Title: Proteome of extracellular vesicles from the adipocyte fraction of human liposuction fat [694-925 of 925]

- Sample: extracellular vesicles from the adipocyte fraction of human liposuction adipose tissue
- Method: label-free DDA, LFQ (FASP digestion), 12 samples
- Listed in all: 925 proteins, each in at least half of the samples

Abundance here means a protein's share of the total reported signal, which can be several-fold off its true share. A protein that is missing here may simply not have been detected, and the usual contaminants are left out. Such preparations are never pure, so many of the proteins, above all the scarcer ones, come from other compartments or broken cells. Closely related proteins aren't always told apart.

rank	gene	share (ppm)	found in	usual location
694	GPI	28	11/12	cytoplasm and secreted
695	SLC25A10	28	12/12	mitochondrion
696	RPL32	28	9/12	cytoplasm
697	RPLP2	28	9/12	
698	CTSB	28	11/12	lysosome and melanosome
699	SLC44A1	28	12/12	cell membrane and mitochondrion
700	RPS10	28	9/12	cytoplasm and nucleus
701	ITFG1	27	11/12	secreted and membrane
702	COMT	27	10/12	cytoplasm and cell membrane
703	FERMT2	27	10/12	cytoplasm and cell cortex
704	AP2S1	27	9/12	cell membrane and membrane
705	TM9SF1	27	11/12	lysosome and cytoplasmic vesicle
706	MRGPRF	27	9/12	cell membrane
707	GOLT1B	27	12/12	Golgi
708	HM13	27	9/12	endoplasmic reticulum and membrane
709	ACTR3	27	9/12	cytoplasm and cytoskeleton
710	MTDH	26	11/12	endoplasmic reticulum and nucleus
711	NDUFA13	26	12/12	mitochondrion and nucleus
712	ATG9A	26	12/12	preautophagosomal structure membrane and cytoplasmic vesicle
713	PSMB5	26	12/12	cytoplasm and nucleus
714	SLC2A14/SLC2A3	26	8/12	cell membrane
715	PSMA4	26	7/12	cytoplasm and nucleus
716	TIMP3	26	11/12	secreted and extracellular space
717	MAGT1	26	9/12	cell membrane and endoplasmic reticulum
718	PIGT	26	9/12	endoplasmic reticulum
719	TMX4	26	11/12	nucleus and endoplasmic reticulum
720	LPGAT1	26	11/12	endoplasmic reticulum
721	WFS1	25	11/12	endoplasmic reticulum and cytoplasmic vesicle
722	F2	25	10/12	secreted and extracellular space
723	PROCR	25	11/12	membrane
724	ATP5PO	25	9/12	mitochondrion
725	SAMM50	25	9/12	mitochondrion and cytoplasm
726	ECM1	25	9/12	secreted and extracellular space
727	AP3B1	25	10/12	cytoplasmic vesicle and clathrin-coated vesicle membrane
728	CES2	24	9/12	endoplasmic reticulum
729	HSP90AB1	24	11/12	cytoplasm and melanosome
730	MPC2	24	9/12	mitochondrion
731	CP	24	9/12	secreted
732	GPX4	24	12/12	mitochondrion and cytoplasm
733	ATP6V1B2	24	12/12	apical cell membrane and melanosome
734	TLN1	24	10/12	cell projection and ruffle membrane
735	RALB	24	12/12	cell membrane and midbody
736	CFL1/CFL2	24	12/12	nucleus and cytoplasm
737	TSPAN6	24	12/12	membrane
738	PSMB7	23	11/12	cytoplasm and nucleus
739	SLC27A2	23	8/12	endoplasmic reticulum and peroxisome
740	RPS19	23	10/12	cytoplasm and nucleus
741	NSDHL	23	8/12	endoplasmic reticulum and lipid droplet
742	VAPA	22	9/12	endoplasmic reticulum and cell membrane
743	S100A14	22	10/12	cytoplasm
744	BTD	22	11/12	secreted and extracellular space
745	DECR1	22	8/12	mitochondrion
746	VCP	22	12/12	cytoplasm and cytosol
747	MRC2	22	9/12	membrane
748	RPL17	22	11/12	cytoplasm
749	PIP4P1	22	10/12	late endosome membrane and lysosome
750	RPL22	22	6/12	cytoplasm
751	CA2	22	9/12	cytoplasm and cell membrane
752	TMEM222	22	9/12	membrane and cell projection
753	IGSF8	22	10/12	cell membrane
754	UQCRFS1/UQCRFS1P1	22	12/12	mitochondrion
755	S100A16	21	10/12	nucleus and nucleolus
756	HADH	21	12/12	mitochondrion
757	STIM1	21	12/12	cell membrane and endoplasmic reticulum
758	ARF4	21	8/12	Golgi and membrane
759	DYNC1H1	21	9/12	cytoplasm and cytoskeleton
760	GPR180	21	12/12	membrane
761	ATP6V1A	21	11/12	cytoplasm and cytosol
762	UBE2O	21	10/12	cytoplasm and nucleus
763	MRAS	21	7/12	cell membrane
764	HINT3	21	8/12	cytoplasm and nucleus
765	DPM3	20	9/12	endoplasmic reticulum
766	KRT19	20	7/12	
767	RPL30	20	9/12	cytoplasm
768	DNAJB11	20	10/12	endoplasmic reticulum
769	ECHS1	20	12/12	mitochondrion
770	SAA1/SAA2	20	12/12	secreted
771	NAPG	20	8/12	membrane and Golgi
772	ASPN	20	10/12	secreted and extracellular space
773	PGAM1	20	9/12	
774	LBR	19	10/12	nucleus and endoplasmic reticulum
775	SLC25A5	19	8/12	mitochondrion and membrane
776	RRAS2	19	7/12	cell membrane and Golgi
777	NAALADL2	19	11/12	membrane
778	PGM1	19	12/12	cytoplasm
779	IDH1	19	8/12	cytoplasm and cytosol
780	POF1B	19	8/12	cell junction and tight junction
781	CMA1	19	11/12	secreted and cytoplasmic granule
782	MDH2	18	12/12	mitochondrion
783	RPL27	18	10/12	cytoplasm and cytosol
784	TSPAN14	18	9/12	cell membrane
785	IMMT	18	11/12	mitochondrion
786	NPR1	18	11/12	membrane
787	ACP2	18	11/12	lysosome
788	PRH1	18	9/12	secreted
789	DCAKD	18	12/12	
790	HACD3	18	7/12	endoplasmic reticulum
791	NTM	17	8/12	cell membrane
792	GPD2	17	9/12	mitochondrion
793	SUN2	17	12/12	nucleus and endosome membrane
794	GLUD1/GLUD2	17	11/12	mitochondrion and endoplasmic reticulum
795	HYOU1	17	6/12	endoplasmic reticulum
796	MARCKS	17	9/12	cell membrane and cytoplasm
797	A2ML1	17	6/12	secreted
798	PRG2	17	8/12	secreted and cytoplasmic vesicle
799	ELAPOR2	17	8/12	cell membrane
800	LBP	17	9/12	secreted and cytoplasmic granule membrane
801	HSD17B11	16	10/12	endoplasmic reticulum and lipid droplet
802	POFUT1	16	9/12	endoplasmic reticulum
803	CCT4	16	12/12	cytoplasm and melanosome
804	MAN1A1	16	9/12	Golgi
805	DHRS3	16	9/12	membrane
806	DNPEP	16	10/12	cytoplasm
807	IDH2	16	10/12	mitochondrion
808	FKBP9	16	9/12	endoplasmic reticulum
809	PNPLA2	16	8/12	lipid droplet and cell membrane
810	BANF1	16	11/12	nucleus and chromosome
811	DDAH2	16	12/12	cytoplasm and mitochondrion
812	SFRP1	16	8/12	secreted
813	VPS35	16	10/12	cytoplasm and membrane
814	ALDH9A1	16	10/12	cytoplasm and cytosol
815	JCHAIN	16	11/12	secreted
816	MAN1A2	15	10/12	Golgi
817	TSPAN9	15	8/12	membrane
818	MYO1D	15	9/12	cytoplasm and perikaryon
819	SPNS1	15	9/12	lysosome and mitochondrion
820	EBP	15	11/12	endoplasmic reticulum and nucleus
821	ALDH1A1	15	7/12	cytoplasm and cytosol
822	SLC30A7	14	8/12	Golgi and cytoplasmic vesicle
823	LEP	14	9/12	secreted
824	FGG	14	9/12	secreted
825	OLFM4	14	11/12	secreted and extracellular space
826	MYL9	14	6/12	cytoplasm and cytoskeleton
827	KIAA2013	14	11/12	membrane
828	RPL21	14	9/12	cytoplasm and cytosol
829	ALG5	14	8/12	endoplasmic reticulum
830	NAALAD2	14	9/12	cell membrane
831	BASP1	13	10/12	cell membrane and cell projection
832	RHOG	13	9/12	cell membrane
833	DHCR7	13	12/12	endoplasmic reticulum
834	NDUFS2	13	6/12	mitochondrion
835	CFD	13	7/12	secreted
836	PIGS	13	9/12	endoplasmic reticulum
837	CAPZA1	13	8/12	cytoplasm and cytoskeleton
838	DLST	13	8/12	mitochondrion and nucleus
839	INSR	12	10/12	cell membrane and late endosome
840	ORM1	12	8/12	secreted
841	SYPL2	12	8/12	membrane
842	LEMD2	12	8/12	nucleus and cytoplasm
843	ETFA	12	9/12	mitochondrion
844	VPS13C	12	11/12	mitochondrion and lipid droplet
845	ALG2	12	12/12	endoplasmic reticulum
846	RACK1	12	6/12	cell membrane and cytoplasm
847	SQOR	12	10/12	mitochondrion
848	IGHA2	12	11/12	secreted and cell membrane
849	ERLEC1	12	9/12	endoplasmic reticulum
850	ZDHHC17	12	8/12	Golgi and cytoplasmic vesicle membrane
851	TPST2	12	9/12	Golgi
852	GALNT1	12	7/12	Golgi and secreted
853	NDUFS7	11	10/12	mitochondrion
854	CKMT2	11	6/12	mitochondrion
855	EMC2	11	7/12	endoplasmic reticulum
856	HSD17B13	11	8/12	lipid droplet and endoplasmic reticulum
857	STX12	11	7/12	endosome membrane and Golgi
858	RNH1	11	10/12	cytoplasm and nucleus
859	C5AR1	11	6/12	cell membrane and cytoplasmic vesicle
860	ERO1A	11	7/12	endoplasmic reticulum and Golgi
861	ABHD12	11	11/12	endoplasmic reticulum
862	NDUFV1	10	7/12	mitochondrion
863	DCXR	10	8/12	membrane
864	ECH1	10	7/12	mitochondrion and peroxisome
865	CAPNS1	10	6/12	cytoplasm and cell membrane
866	PROS1	10	11/12	secreted
867	ADAM9	9.9	10/12	cell membrane and secreted
868	DIPK1A	9.8	9/12	endoplasmic reticulum
869	S100B	9.7	8/12	cytoplasm and nucleus
870	CEMIP2	9.7	8/12	cell membrane
871	BTNL9	9.7	6/12	membrane
872	NDUFA11	9.7	8/12	mitochondrion
873	CDS2	9.6	8/12	endoplasmic reticulum
874	GASK1B	9.6	7/12	Golgi
875	ATP11C	9.6	6/12	cell membrane and endoplasmic reticulum
876	MESD	9.6	7/12	endoplasmic reticulum
877	GPX8	9.4	8/12	membrane
878	ZG16B	9.4	6/12	secreted and cytoplasm
879	SLC40A1	9.2	7/12	cell membrane and basolateral cell membrane
880	STS	9.2	8/12	cytoplasmic vesicle and secretory vesicle
881	LACTB	9.1	6/12	mitochondrion
882	PFKL	9.1	8/12	cytoplasm
883	FAM3C	9	7/12	secreted and cytoplasmic vesicle
884	F13A1	9	7/12	cytoplasm and secreted
885	GOLM2	8.8	7/12	membrane
886	LTF	8.8	8/12	secreted and cytoplasmic granule
887	CLCN7	8.8	8/12	lysosome
888	NPC1	8.7	6/12	late endosome membrane and lysosome
889	SUN1	8.5	8/12	nucleus
890	ACAA2	8.3	10/12	mitochondrion
891	PARVA	8.2	8/12	cell junction and focal adhesion
892	IGKV1-5	8.1	9/12	secreted and cell membrane
893	ERG28	8.1	7/12	endoplasmic reticulum
894	CAPZA2	7.9	7/12	
895	IPO7	7.7	9/12	cytoplasm and nucleus
896	CKB	7.6	7/12	cytoplasm and cytosol
897	INPP5K	7.6	7/12	endoplasmic reticulum and cytoplasm
898	DPP7	7.5	6/12	lysosome and cytoplasmic vesicle
899	ATP6V0A2	7.5	7/12	cell membrane and endosome membrane
900	FMC1/LUC7L2	7.5	9/12	mitochondrion
901	MAN2A1	7	8/12	Golgi
902	DPP4	6.9	6/12	secreted and cell membrane
903	SDF4	6.7	6/12	Golgi and cytoplasm
904	C2CD2	6.6	8/12	membrane
905	SFXN3	6.6	7/12	mitochondrion
906	PRKACB	6.3	8/12	cytoplasm and cell membrane
907	TCP1	6.2	7/12	cytoplasm and cytosol
908	ALPL	6	6/12	cell membrane and extracellular vesicle membrane
909	IGHV4-59	6	8/12	secreted and cell membrane
910	MAMDC2	6	8/12	secreted and extracellular space
911	ALG9	5.9	7/12	endoplasmic reticulum
912	AP3D1	5.9	6/12	cytoplasm and Golgi
913	MYDGF	5.9	7/12	secreted and endoplasmic reticulum
914	PRCP	5.9	6/12	lysosome
915	CAND1	5.8	9/12	cytoplasm and nucleus
916	HSD17B10	5.7	7/12	mitochondrion
917	HK1	5.4	8/12	mitochondrion and cytoplasm
918	UBL3	4.5	7/12	cell membrane
919	SERPING1	4.5	9/12	secreted
920	C6	4.5	6/12	secreted and target cell membrane
921	GC	4.2	6/12	secreted
922	TMEM175	4.1	6/12	endosome membrane and lysosome
923	STXBP3	3.4	6/12	cytoplasm and cytosol
924	C1QC	1.5	10/12	secreted and cell surface
925	C1QB	1.4	8/12	secreted and cell surface